## STAS domain-containing protein (Rv0941c) in Mycobacterium tuberculosis

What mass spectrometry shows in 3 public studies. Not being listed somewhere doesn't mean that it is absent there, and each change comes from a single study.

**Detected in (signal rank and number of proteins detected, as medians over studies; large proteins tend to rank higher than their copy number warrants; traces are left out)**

* cultured cells | rank 1200 of 2600 (3 studies, 1200 to 1800)

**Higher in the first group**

* acid stress pH 4.5 vs pH 6.5 — cell lysate of Mycobacterium tuberculosis clinical isolate S169 cultures — 1.5-fold (n=3)

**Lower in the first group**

* corramycin (0.125x MIC, 5 d) vs DMSO — Mycobacterium tuberculosis H37Ra cells grown in 7H9 medium with OADC — 2-fold (n=4)